# MGDG 16:0_18:3

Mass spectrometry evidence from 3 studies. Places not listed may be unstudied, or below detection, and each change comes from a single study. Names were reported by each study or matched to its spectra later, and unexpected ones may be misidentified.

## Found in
- aerial parts (Arabidopsis thaliana) [1 study]
- shoot (Arabidopsis thaliana) [1 study]
- fruit (Fragaria x ananassa) [1 study]
- feces (Mus musculus) [1 study]
- leaf (Ocimum basilicum) [1 study]
- aerial parts (Oryza sativa) [1 study]
- aerial parts (Solanum melongena) [1 study]